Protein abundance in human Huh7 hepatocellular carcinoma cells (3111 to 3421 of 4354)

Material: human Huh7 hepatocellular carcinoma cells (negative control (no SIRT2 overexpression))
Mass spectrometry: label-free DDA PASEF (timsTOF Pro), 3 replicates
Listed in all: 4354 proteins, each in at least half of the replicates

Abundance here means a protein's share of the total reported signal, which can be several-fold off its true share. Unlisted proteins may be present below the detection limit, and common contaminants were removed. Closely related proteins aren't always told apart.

NAD(+) hydrolase SARM1 (SARM1) [Q6SZW1]: 34 ppm; Volume-regulated anion channel subunit LRRC8A (LRRC8A) [Q8IWT6]: 34 ppm; Vesicle transport through interaction with t-SNAREs homolog 1B (VTI1B) [Q9UEU0]: 34 ppm; Cytochrome c oxidase copper chaperone (COX17) [Q14061]: 34 ppm; Peptide deformylase, mitochondrial (PDF) [Q9HBH1]: 34 ppm; TLC domain-containing protein 1 (TLCD1) [Q96CP7]: 34 ppm; NudC domain-containing protein 1 (NUDCD1) [Q96RS6]: 34 ppm; BRO1 domain-containing protein BROX (BROX) [Q5VW32]: 34 ppm; Protein CMSS1 (CMSS1) [Q9BQ75]: 34 ppm; Kinesin light chain 1 (KLC1) [Q07866]: 33 ppm; Prolyl endopeptidase-like (PREPL) [Q4J6C6]: 33 ppm; SWI/SNF-related matrix-associated actin-dependent regulator of chromatin subfamily D member 1 (SMARCD1) [Q96GM5]: 33 ppm; RNA-binding protein FXR2 (FXR2) [P51116]: 33 ppm; Plastin-1 (PLS1) [Q14651]: 33 ppm; Integrin-linked kinase-associated serine/threonine phosphatase 2C (ILKAP) [Q9H0C8]: 33 ppm; Signal peptide peptidase-like 2A (SPPL2A) [Q8TCT8]: 33 ppm; RUS family member 1 (RUSF1) [Q96GQ5]: 33 ppm; 5'-nucleotidase domain-containing protein 3 (NT5DC3) [Q86UY8]: 33 ppm; Integrator complex subunit 7 (INTS7) [Q9NVH2]: 33 ppm.
Programmed cell death protein 2 (PDCD2) [Q16342]: 33 ppm; Protein ITPRID2 (ITPRID2) [P28290]: 33 ppm; Nuclear envelope integral membrane protein 1 (NEMP1) [O14524]: 33 ppm; Alpha-aminoadipic semialdehyde synthase, mitochondrial (AASS) [Q9UDR5]: 33 ppm; Protein Hikeshi (HIKESHI) [Q53FT3]: 33 ppm; Protein FAM136A (FAM136A) [Q96C01]: 33 ppm; Activating signal cointegrator 1 complex subunit 3 (ASCC3) [Q8N3C0]: 33 ppm; Rab3 GTPase-activating protein catalytic subunit (RAB3GAP1) [Q15042]: 33 ppm; rRNA methyltransferase 3, mitochondrial (MRM3) [Q9HC36]: 33 ppm; Transcriptional regulator ATRX (ATRX) [P46100]: 33 ppm; Endoplasmic reticulum-Golgi intermediate compartment protein 2 (ERGIC2) [Q96RQ1]: 33 ppm; Translation initiation factor eIF2B subunit delta (EIF2B4) [Q9UI10]: 33 ppm; Mpv17-like protein 2 (MPV17L2) [Q567V2]: 33 ppm, found in 2 of 3; 5-taurinomethyluridine-[tRNA] synthase subunit MTO1, mitochondrial (MTO1) [Q9Y2Z2]: 33 ppm; AT-rich interactive domain-containing protein 1B (ARID1B) [Q8NFD5]: 33 ppm; General transcription factor 3C polypeptide 4 (GTF3C4) [Q9UKN8]: 33 ppm; Tumor protein p63-regulated gene 1-like protein (TPRG1L) [Q5T0D9]: 33 ppm; Mannosyl-oligosaccharide 1,2-alpha-mannosidase IB (MAN1A2) [O60476]: 33 ppm; Large ribosomal subunit protein bL28m (MRPL28) [Q13084]: 33 ppm.
Protein virilizer homolog (VIRMA) [Q69YN4]: 33 ppm; AP-3 complex subunit sigma-1 (AP3S1) [Q92572]: 33 ppm; Rab3 GTPase-activating protein non-catalytic subunit (RAB3GAP2) [Q9H2M9]: 33 ppm; Corrinoid adenosyltransferase MMAB (MMAB) [Q96EY8]: 33 ppm; Spliceosome-associated protein CWC27 homolog (CWC27) [Q6UX04]: 33 ppm; Mitochondrial coenzyme A diphosphatase NUDT8 (NUDT8) [Q8WV74]: 33 ppm; Protein NDRG1 (NDRG1) [Q92597]: 33 ppm; General transcription factor 3C polypeptide 2 (GTF3C2) [Q8WUA4]: 33 ppm; LanC-like protein 2 (LANCL2) [Q9NS86]: 33 ppm; Inositol polyphosphate 1-phosphatase (INPP1) [P49441]: 33 ppm; Ubiquitin-like-conjugating enzyme ATG3 (ATG3) [Q9NT62]: 33 ppm; Erbin (ERBIN) [Q96RT1]: 33 ppm; Ectonucleotide pyrophosphatase/phosphodiesterase family member 1 (ENPP1) [P22413]: 33 ppm; Protein PML (PML) [P29590]: 33 ppm; Arylsulfatase B (ARSB) [P15848]: 33 ppm; La-related protein 7 (LARP7) [Q4G0J3]: 33 ppm; Lysosomal thioesterase PPT2 (PPT2) [Q9UMR5]: 33 ppm; Developmentally-regulated GTP-binding protein 2 (DRG2) [P55039]: 33 ppm; Copine-8 (CPNE8) [Q86YQ8]: 33 ppm.
Signal peptidase complex catalytic subunit SEC11C (SEC11C) [Q9BY50]: 32 ppm; Leucyl-cystinyl aminopeptidase (LNPEP) [Q9UIQ6]: 32 ppm; Peptidyl-prolyl cis-trans isomerase NIMA-interacting 1 (PIN1) [Q13526]: 32 ppm; Beta-2-syntrophin (SNTB2) [Q13425]: 32 ppm; Ras-related protein R-Ras2 (RRAS2) [P62070]: 32 ppm; V-type proton ATPase subunit S1 (ATP6AP1) [Q15904]: 32 ppm; Dol-P-Glc:Glc(2)Man(9)GlcNAc(2)-PP-Dol alpha-1,2-glucosyltransferase (ALG10B) [Q5I7T1]: 32 ppm; Putative RNA-binding protein Luc7-like 1 (LUC7L) [Q9NQ29]: 32 ppm; GTPase-activating protein and VPS9 domain-containing protein 1 (GAPVD1) [Q14C86]: 32 ppm; Pre-B-cell leukemia transcription factor-interacting protein 1 (PBXIP1) [Q96AQ6]: 32 ppm; Inositol monophosphatase 1 (IMPA1) [P29218]: 32 ppm; CAP-Gly domain-containing linker protein 1 (CLIP1) [P30622]: 32 ppm; Cyclin-dependent kinase 7 (CDK7) [P50613]: 32 ppm; Copper-transporting ATPase 1 (ATP7A) [Q04656]: 32 ppm; Protein NEDD1 (NEDD1) [Q8NHV4]: 32 ppm; Peroxisomal membrane protein PEX14 (PEX14) [O75381]: 32 ppm; Ribonuclease P protein subunit p29 (POP4) [O95707]: 32 ppm; E3 ubiquitin-protein ligase BRE1B (RNF40) [O75150]: 32 ppm; Glycosyltransferase 8 domain-containing protein 1 (GLT8D1) [Q68CQ7]: 32 ppm.
Divergent protein kinase domain 1A (DIPK1A) [Q5T7M9]: 32 ppm; Exostosin-like 2 (EXTL2) [Q9UBQ6]: 32 ppm; Antigen peptide transporter 1 (TAP1) [Q03518]: 32 ppm; Anoctamin-6 (ANO6) [Q4KMQ2]: 32 ppm; Queuosine 5'-phosphate N-glycosylase/hydrolase (QNG1) [Q5T6V5]: 32 ppm; UBX domain-containing protein 7 (UBXN7) [O94888]: 32 ppm; DNA-directed RNA polymerase I subunit RPA2 (POLR1B) [Q9H9Y6]: 32 ppm; Nicotinamide/nicotinic acid mononucleotide adenylyltransferase 1 (NMNAT1) [Q9HAN9]: 32 ppm; Epidermal growth factor receptor kinase substrate 8-like protein 2 (EPS8L2) [Q9H6S3]: 32 ppm; Origin recognition complex subunit 5 (ORC5) [O43913]: 32 ppm; Ubiquitin-conjugating enzyme E2 Z (UBE2Z) [Q9H832]: 32 ppm; m7GpppX diphosphatase (DCPS) [Q96C86]: 32 ppm; Ras-related GTP-binding protein C (RRAGC) [Q9HB90]: 32 ppm; Calcium/calmodulin-dependent protein kinase type II subunit delta (CAMK2D) [Q13557]: 32 ppm; Fructose-2,6-bisphosphatase TIGAR (TIGAR) [Q9NQ88]: 32 ppm; Programmed cell death protein 4 (PDCD4) [Q53EL6]: 32 ppm; Tudor-interacting repair regulator protein (NUDT16L1) [Q9BRJ7]: 32 ppm; Ubiquinone biosynthesis monooxygenase COQ6, mitochondrial (COQ6) [Q9Y2Z9]: 32 ppm; N-lysine methyltransferase SMYD2 (SMYD2) [Q9NRG4]: 32 ppm, found in 2 of 3.
Cytoplasmic FMR1-interacting protein 1 (CYFIP1) [Q7L576]: 32 ppm; Inner nuclear membrane protein Man1 (LEMD3) [Q9Y2U8]: 32 ppm; ADP/ATP translocase 1 (SLC25A4) [P12235]: 31 ppm; Protein SCAF11 (SCAF11) [Q99590]: 31 ppm; ATP-dependent RNA helicase DHX29 (DHX29) [Q7Z478]: 31 ppm; dCTP pyrophosphatase 1 (DCTPP1) [Q9H773]: 31 ppm; BLOC-1-related complex subunit 6 (BORCS6) [Q96GS4]: 31 ppm; Unconventional myosin-Va (MYO5A) [Q9Y4I1]: 31 ppm; Mitochondrial import inner membrane translocase subunit TIM14 (DNAJC19) [Q96DA6]: 31 ppm; Box C/D snoRNA protein 1 (ZNHIT6) [Q9NWK9]: 31 ppm; U6 snRNA-associated Sm-like protein LSm1 (LSM1) [O15116]: 31 ppm; Dimethyladenosine transferase 1, mitochondrial (TFB1M) [Q8WVM0]: 31 ppm; Mitochondrial intermembrane space import and assembly protein 40 (CHCHD4) [Q8N4Q1]: 31 ppm; Zinc finger protein Rlf (RLF) [Q13129]: 31 ppm; Mitochondrial inner membrane protein Mpv17 (MPV17) [P39210]: 31 ppm; Protein kinase C alpha type (PRKCA) [P17252]: 31 ppm; Transmembrane protein 201 (TMEM201) [Q5SNT2]: 31 ppm; Prolyl 4-hydroxylase subunit alpha-2 (P4HA2) [O15460]: 31 ppm; Ras-related protein Rab-3B (RAB3B) [P20337]: 31 ppm.
PDZ domain-containing protein 11 (PDZD11) [Q5EBL8]: 31 ppm; Protein pelota homolog (PELO) [Q9BRX2]: 31 ppm; Cyclin-dependent kinase 9 (CDK9) [P50750]: 31 ppm; Protein Hook homolog 3 (HOOK3) [Q86VS8]: 31 ppm; Tetratricopeptide repeat protein 27 (TTC27) [Q6P3X3]: 31 ppm; Enolase-phosphatase E1 (ENOPH1) [Q9UHY7]: 31 ppm; Cyclin-dependent kinase 5 (CDK5) [Q00535]: 31 ppm; Protein transport protein Sec24A (SEC24A) [O95486]: 31 ppm; Mannose-1-phosphate guanylyltransferase regulatory subunit alpha (GMPPA) [Q96IJ6]: 31 ppm; Arginine-hydroxylase NDUFAF5, mitochondrial (NDUFAF5) [Q5TEU4]: 31 ppm; Adenylyl cyclase-associated protein 2 (CAP2) [P40123]: 31 ppm; Pre-mRNA-splicing regulator WTAP (WTAP) [Q15007]: 31 ppm; Peptide chain release factor 1, mitochondrial (MTRF1) [O75570]: 31 ppm; Tubulin-specific chaperone D (TBCD) [Q9BTW9]: 31 ppm; Conserved oligomeric Golgi complex subunit 3 (COG3) [Q96JB2]: 30 ppm; Transcriptional regulator protein Pur-beta (PURB) [Q96QR8]: 30 ppm; GTP-binding protein 10 (GTPBP10) [A4D1E9]: 30 ppm; Beta-1-syntrophin (SNTB1) [Q13884]: 30 ppm; ADP-ribosylation factor GTPase-activating protein 3 (ARFGAP3) [Q9NP61]: 30 ppm.
Peptidyl-prolyl cis-trans isomerase FKBP7 (FKBP7) [Q9Y680]: 30 ppm; Conserved oligomeric Golgi complex subunit 4 (COG4) [Q9H9E3]: 30 ppm; 5-hydroxymethyl-dUMP N-hydrolase (DNPH1) [O43598]: 30 ppm; Dual specificity mitogen-activated protein kinase kinase 1 (MAP2K1) [Q02750]: 30 ppm; Trafficking protein particle complex subunit 3 (TRAPPC3) [O43617]: 30 ppm; ATP synthase mitochondrial F1 complex assembly factor 1 (ATPAF1) [Q5TC12]: 30 ppm; Splicing regulatory glutamine/lysine-rich protein 1 (SREK1) [Q8WXA9]: 30 ppm, found in 2 of 3; Proto-oncogene tyrosine-protein kinase Src (SRC) [P12931]: 30 ppm; Nidogen-1 (NID1) [P14543]: 30 ppm; UAP56-interacting factor (FYTTD1) [Q96QD9]: 30 ppm; DnaJ homolog subfamily C member 13 (DNAJC13) [O75165]: 30 ppm; Protein O-linked-mannose beta-1,4-N-acetylglucosaminyltransferase 2 (POMGNT2) [Q8NAT1]: 30 ppm; Serum paraoxonase/lactonase 3 (PON3) [Q15166]: 30 ppm; Transmembrane 9 superfamily member 1 (TM9SF1) [O15321]: 30 ppm; Lysine-specific demethylase 9 (RSBN1) [Q5VWQ0]: 30 ppm; Sorting nexin-8 (SNX8) [Q9Y5X2]: 30 ppm; SWI/SNF-related matrix-associated actin-dependent regulator of chromatin subfamily D member 2 (SMARCD2) [Q92925]: 30 ppm; Aprataxin (APTX) [Q7Z2E3]: 30 ppm; Conserved oligomeric Golgi complex subunit 7 (COG7) [P83436]: 30 ppm.
Telomeric repeat-binding factor 2 (TERF2) [Q15554]: 30 ppm; Sodium bicarbonate cotransporter 3 (SLC4A7) [Q9Y6M7]: 30 ppm; Golgi pH regulator B (GPR89B) [P0CG08]: 30 ppm, found in 2 of 3; Molybdate-anion transporter (MFSD5) [Q6N075]: 30 ppm; Zinc finger CCCH-type antiviral protein 1-like (ZC3HAV1L) [Q96H79]: 30 ppm; Ufm1-specific protease 2 (UFSP2) [Q9NUQ7]: 30 ppm; DnaJ homolog subfamily B member 4 (DNAJB4) [Q9UDY4]: 30 ppm; Sorting nexin-27 (SNX27) [Q96L92]: 30 ppm; Diphthine methyl ester synthase (DPH5) [Q9H2P9]: 30 ppm; Diacylglycerol O-acyltransferase 1 (DGAT1) [O75907]: 30 ppm; F-box-like/WD repeat-containing protein TBL1X (TBL1X) [O60907]: 30 ppm; Transcription factor p65 (RELA) [Q04206]: 30 ppm; Transmembrane and coiled-coil domains protein 1 (TMCC1) [O94876]: 30 ppm; Guanine nucleotide-binding protein-like 1 (GNL1) [P36915]: 30 ppm; Peroxisomal 2,4-dienoyl-CoA reductase [(3E)-enoyl-CoA-producing] (DECR2) [Q9NUI1]: 30 ppm; RANBP2-like and GRIP domain-containing protein 5/6 (RGPD5) [Q99666]: 30 ppm; DNA ligase 3 (LIG3) [P49916]: 29 ppm; Upstream-binding protein 1 (UBP1) [Q9NZI7]: 29 ppm, found in 2 of 3; Poly(A) polymerase alpha (PAPOLA) [P51003]: 29 ppm.
Probable proline--tRNA ligase, mitochondrial (PARS2) [Q7L3T8]: 29 ppm; Hepatocyte growth factor-regulated tyrosine kinase substrate (HGS) [O14964]: 29 ppm; GDP-Man:Man(3)GlcNAc(2)-PP-Dol alpha-1,2-mannosyltransferase (ALG11) [Q2TAA5]: 29 ppm; Chromatin assembly factor 1 subunit B (CHAF1B) [Q13112]: 29 ppm; Integrator complex subunit 4 (INTS4) [Q96HW7]: 29 ppm; Synaptopodin (SYNPO) [Q8N3V7]: 29 ppm; Liprin-alpha-1 (PPFIA1) [Q13136]: 29 ppm; Aryl hydrocarbon receptor (AHR) [P35869]: 29 ppm; Protein AAR2 homolog (AAR2) [Q9Y312]: 29 ppm; Retrotransposon-derived protein PEG10 (PEG10) [Q86TG7]: 29 ppm; Conserved oligomeric Golgi complex subunit 5 (COG5) [Q9UP83]: 29 ppm; Ubiquitin carboxyl-terminal hydrolase 3 (USP3) [Q9Y6I4]: 29 ppm; Unhealthy ribosome biogenesis protein 2 homolog (URB2) [Q14146]: 29 ppm; Cap-specific mRNA (nucleoside-2'-O-)-methyltransferase 1 (CMTR1) [Q8N1G2]: 29 ppm; PCI domain-containing protein 2 (PCID2) [Q5JVF3]: 29 ppm; Dehydrogenase/reductase SDR family member 7B (DHRS7B) [Q6IAN0]: 29 ppm; 28S rRNA (uridine-N(3))-methyltransferase (SPOUT1) [Q5T280]: 29 ppm; Protein SAAL1 (SAAL1) [Q96ER3]: 29 ppm; Ribosome biogenesis protein SLX9 homolog (SLX9) [Q9NSI2]: 29 ppm.
UDP-N-acetylglucosamine transferase subunit ALG14 (ALG14) [Q96F25]: 29 ppm; Trophoblast glycoprotein (TPBG) [Q13641]: 29 ppm; Diacylglycerol lipase-beta (DAGLB) [Q8NCG7]: 29 ppm; Glycogen phosphorylase, muscle form (PYGM) [P11217]: 29 ppm, found in 2 of 3; Translation initiation factor eIF2B subunit beta (EIF2B2) [P49770]: 29 ppm; Bis(5'-adenosyl)-triphosphatase ENPP4 (ENPP4) [Q9Y6X5]: 29 ppm; Coiled-coil domain-containing protein 50 (CCDC50) [Q8IVM0]: 29 ppm; Actin-binding protein WASF2 (WASF2) [Q9Y6W5]: 29 ppm; Protein LZIC (LZIC) [Q8WZA0]: 29 ppm; Intraflagellar transport protein 27 homolog (IFT27) [Q9BW83]: 29 ppm; Dynactin subunit 4 (DCTN4) [Q9UJW0]: 29 ppm; ATP-binding cassette sub-family B member 10, mitochondrial (ABCB10) [Q9NRK6]: 29 ppm; Oxysterol-binding protein-related protein 9 (OSBPL9) [Q96SU4]: 29 ppm; Aminoacylase-1 (ACY1) [Q03154]: 29 ppm; Alpha-1,3-mannosyl-glycoprotein 4-beta-N-acetylglucosaminyltransferase B (MGAT4B) [Q9UQ53]: 29 ppm; Coiled-coil domain-containing protein 127 (CCDC127) [Q96BQ5]: 29 ppm; Conserved oligomeric Golgi complex subunit 8 (COG8) [Q96MW5]: 29 ppm; Arfaptin-2 (ARFIP2) [P53365]: 29 ppm; Zinc finger CCCH domain-containing protein 18 (ZC3H18) [Q86VM9]: 29 ppm.
Protein THEM6 (THEM6) [Q8WUY1]: 29 ppm; 5'-AMP-activated protein kinase catalytic subunit alpha-1 (PRKAA1) [Q13131]: 28 ppm; Sorting nexin-5 (SNX5) [Q9Y5X3]: 28 ppm; Integrator complex assembly factor BRAT1 (BRAT1) [Q6PJG6]: 28 ppm; Protein VAC14 homolog (VAC14) [Q08AM6]: 28 ppm; Muscleblind-like protein 1 (MBNL1) [Q9NR56]: 28 ppm; rRNA methyltransferase 2, mitochondrial (MRM2) [Q9UI43]: 28 ppm; Filamin-B (FLNB) [O75369]: 28 ppm; Mitochondrial assembly of ribosomal large subunit protein 1 (MALSU1) [Q96EH3]: 28 ppm; Leucine-rich repeat-containing protein 40 (LRRC40) [Q9H9A6]: 28 ppm; CDK-activating kinase assembly factor MAT1 (MNAT1) [P51948]: 28 ppm; Claudin domain-containing protein 1 (CLDND1) [Q9NY35]: 28 ppm; Elongator complex protein 2 (ELP2) [Q6IA86]: 28 ppm; Trafficking protein particle complex subunit 4 (TRAPPC4) [Q9Y296]: 28 ppm; Bromodomain adjacent to zinc finger domain protein 2A (BAZ2A) [Q9UIF9]: 28 ppm; Fibulin-1 (FBLN1) [P23142]: 28 ppm; Ribosome quality control complex subunit TCF25 (TCF25) [Q9BQ70]: 28 ppm; RNA-binding protein 7 (RBM7) [Q9Y580]: 28 ppm; Vacuolar protein sorting-associated protein 18 homolog (VPS18) [Q9P253]: 28 ppm.
Pre-mRNA cleavage complex 2 protein Pcf11 (PCF11) [O94913]: 28 ppm; SHC SH2 domain-binding protein 1 (SHCBP1) [Q8NEM2]: 28 ppm; Solute carrier family 26 member 6 (SLC26A6) [Q9BXS9]: 28 ppm; Alpha-1,3-mannosyl-glycoprotein 2-beta-N-acetylglucosaminyltransferase (MGAT1) [P26572]: 28 ppm; Arf-GAP domain and FG repeat-containing protein 2 (AGFG2) [O95081]: 28 ppm; Golgi SNAP receptor complex member 2 (GOSR2) [O14653]: 28 ppm; Rho GTPase-activating protein 17 (ARHGAP17) [Q68EM7]: 28 ppm; Peptide chain release factor 1-like, mitochondrial (MTRF1L) [Q9UGC7]: 28 ppm; Nuclease EXOG, mitochondrial (EXOG) [Q9Y2C4]: 28 ppm; CTP synthase 2 (CTPS2) [Q9NRF8]: 28 ppm; EF-hand domain-containing protein D2 (EFHD2) [Q96C19]: 28 ppm; CCR4-NOT transcription complex subunit 9 (CNOT9) [Q92600]: 28 ppm; Uridine phosphorylase 1 (UPP1) [Q16831]: 28 ppm; GDP-fucose transporter 1 (SLC35C1) [Q96A29]: 28 ppm; Iron-sulfur cluster transfer protein NUBPL (NUBPL) [Q8TB37]: 28 ppm; PRKC apoptosis WT1 regulator protein (PAWR) [Q96IZ0]: 28 ppm; Choline-phosphate cytidylyltransferase A (PCYT1A) [P49585]: 28 ppm; Ras-related protein Rab-22A (RAB22A) [Q9UL26]: 28 ppm; Sodium/myo-inositol cotransporter (SLC5A3) [P53794]: 28 ppm.
Mitotic spindle assembly checkpoint protein MAD2A (MAD2L1) [Q13257]: 28 ppm; Mitochondrial import inner membrane translocase subunit Tim10 (TIMM10) [P62072]: 28 ppm; Phospholipid-transporting ATPase IF (ATP11B) [Q9Y2G3]: 28 ppm; Microtubule-associated tumor suppressor 1 (MTUS1) [Q9ULD2]: 28 ppm; Ubiquitin-associated protein 2 (UBAP2) [Q5T6F2]: 28 ppm; Syntaxin-16 (STX16) [O14662]: 28 ppm; 3-hydroxy-3-methylglutaryl-coenzyme A reductase (HMGCR) [P04035]: 28 ppm; Protein Niban 2 (NIBAN2) [Q96TA1]: 28 ppm; Acyl-CoA dehydrogenase family member 10 (ACAD10) [Q6JQN1]: 28 ppm; Phytanoyl-CoA dioxygenase, peroxisomal (PHYH) [O14832]: 27 ppm; Protoporphyrinogen oxidase (PPOX) [P50336]: 27 ppm; Metalloreductase STEAP3 (STEAP3) [Q658P3]: 27 ppm; Mortality factor 4-like protein 1 (MORF4L1) [Q9UBU8]: 27 ppm; Serum response factor-binding protein 1 (SRFBP1) [Q8NEF9]: 27 ppm; Soluble lamin-associated protein of 75 kDa (FAM169A) [Q9Y6X4]: 27 ppm; Glycolipid transfer protein domain-containing protein 2 (GLTPD2) [A6NH11]: 27 ppm; Mitochondrial ubiquitin ligase activator of NFKB 1 (MUL1) [Q969V5]: 27 ppm; Ribosome assembly protein METTL17, mitochondrial (METTL17) [Q9H7H0]: 27 ppm; Polypeptide N-acetylgalactosaminyltransferase 4 (GALNT4) [Q8N4A0]: 27 ppm.
Lymphocyte function-associated antigen 3 (CD58) [P19256]: 27 ppm; Mitochondrial amidoxime reducing component 2 (MTARC2) [Q969Z3]: 27 ppm, found in 2 of 3; Testis-specific Y-encoded-like protein 1 (TSPYL1) [Q9H0U9]: 27 ppm; Gamma-interferon-inducible lysosomal thiol reductase (IFI30) [P13284]: 27 ppm; NACHT, LRR and PYD domains-containing protein 2 (NLRP2) [Q9NX02]: 27 ppm; NADH dehydrogenase [ubiquinone] 1 alpha subcomplex subunit 7 (NDUFA7) [O95182]: 27 ppm; PAX3- and PAX7-binding protein 1 (PAXBP1) [Q9Y5B6]: 27 ppm; Exportin-T (XPOT) [O43592]: 27 ppm; Threonine synthase-like 1 (THNSL1) [Q8IYQ7]: 27 ppm; Negative elongation factor A (NELFA) [Q9H3P2]: 27 ppm; Ras-related protein Rab-33B (RAB33B) [Q9H082]: 27 ppm; Pirin (PIR) [O00625]: 27 ppm; Protein-S-isoprenylcysteine O-methyltransferase (ICMT) [O60725]: 27 ppm; Conserved oligomeric Golgi complex subunit 6 (COG6) [Q9Y2V7]: 27 ppm; Coiled-coil domain-containing protein 90B, mitochondrial (CCDC90B) [Q9GZT6]: 27 ppm; Distal membrane-arm assembly complex protein 2 (DMAC2) [Q9NW81]: 27 ppm; CD276 antigen (CD276) [Q5ZPR3]: 27 ppm; Cyclin-dependent kinase 12 (CDK12) [Q9NYV4]: 27 ppm; Inverted formin-2 (INF2) [Q27J81]: 27 ppm.
ATP-dependent RNA helicase DDX55 (DDX55) [Q8NHQ9]: 27 ppm; CD2-associated protein (CD2AP) [Q9Y5K6]: 27 ppm; Semaphorin-4G (SEMA4G) [Q9NTN9]: 27 ppm; Probable arginine--tRNA ligase, mitochondrial (RARS2) [Q5T160]: 27 ppm; Cell migration-inducing and hyaluronan-binding protein (CEMIP) [Q8WUJ3]: 27 ppm; RalBP1-associated Eps domain-containing protein 1 (REPS1) [Q96D71]: 27 ppm; Dyslexia-associated protein KIAA0319-like protein (KIAA0319L) [Q8IZA0]: 27 ppm; High mobility group protein HMG-I/HMG-Y (HMGA1) [P17096]: 26 ppm; Large ribosomal subunit protein mL50 (MRPL50) [Q8N5N7]: 26 ppm, found in 2 of 3; Protein mono-ADP-ribosyltransferase PARP4 (PARP4) [Q9UKK3]: 26 ppm; GDP-L-fucose synthase (GFUS) [Q13630]: 26 ppm; Protein LSM14 homolog B (LSM14B) [Q9BX40]: 26 ppm; [Pyruvate dehydrogenase (acetyl-transferring)] kinase isozyme 3, mitochondrial (PDK3) [Q15120]: 26 ppm; Conserved oligomeric Golgi complex subunit 1 (COG1) [Q8WTW3]: 26 ppm; Protein 4.1 (EPB41) [P11171]: 26 ppm; Nitric oxide synthase-interacting protein (NOSIP) [Q9Y314]: 26 ppm; Neuropilin-1 (NRP1) [O14786]: 26 ppm; Myc-associated zinc finger protein (MAZ) [P56270]: 26 ppm; WD repeat-containing protein 26 (WDR26) [Q9H7D7]: 26 ppm.
Peptidylprolyl isomerase domain and WD repeat-containing protein 1 (PPWD1) [Q96BP3]: 26 ppm; Sialin (SLC17A5) [Q9NRA2]: 26 ppm; E3 ubiquitin-protein ligase RNF149 (RNF149) [Q8NC42]: 26 ppm; N-sulphoglucosamine sulphohydrolase (SGSH) [P51688]: 26 ppm; Arylsulfatase A (ARSA) [P15289]: 26 ppm; Adenosine deaminase (ADA) [P00813]: 26 ppm; Myc box-dependent-interacting protein 1 (BIN1) [O00499]: 26 ppm.